Title: Gallus gallus VAPA MSP domain-containing protein

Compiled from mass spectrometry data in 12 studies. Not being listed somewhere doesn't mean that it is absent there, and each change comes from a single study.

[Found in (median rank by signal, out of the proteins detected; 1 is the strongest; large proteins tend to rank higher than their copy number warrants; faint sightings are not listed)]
  brain  no. 260 of 6300 (1 study)
  chondrogenic micromass culture  no. 470 of 5900 (1 study)
  breast muscle  no. 220 of 1300 (1 study)
  bursa of Fabricius (Gallus gallus with Reticuloendotheliosis virus)  no. 530 of 5600 (1 study)
  DT40 cells  no. 570 of 5100 (2 studies, 410 to 730)
  liver  no. 630 of 3300 (2 studies, 620 to 650)
  midbrain  no. 1000 of 5800 (1 study)
  skeletal muscle  no. 530 of 1000 (1 study)
  embryonic fibroblasts  no. 1100 of 2300 (1 study)

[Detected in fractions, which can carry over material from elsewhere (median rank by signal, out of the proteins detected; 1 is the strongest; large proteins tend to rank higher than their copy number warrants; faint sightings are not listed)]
  pectoralis major muscle, sarcoplasmic reticulum  no. 160 of 1700 (1 study)

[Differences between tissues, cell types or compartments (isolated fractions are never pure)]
  migrasomes (collagen) vs cell body [Gallus gallus embryo cells]: 1.5x lower (n=3)
  migrasomes (trypsin) vs cell body [Gallus gallus embryo cells]: 1.8x lower (n=2)